# Rattus norvegicus Sema6d Semaphorin 6D [A0A0G2JZC4]

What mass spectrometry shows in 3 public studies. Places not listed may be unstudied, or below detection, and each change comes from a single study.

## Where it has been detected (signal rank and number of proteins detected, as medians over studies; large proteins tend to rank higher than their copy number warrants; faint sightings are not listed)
- neurointermediate lobe of pituitary | #3300 of 7800 (1 study)
- spinal cord | #3400 of 7100 (1 study)
- frontal cortex | #4600 of 6700 (1 study)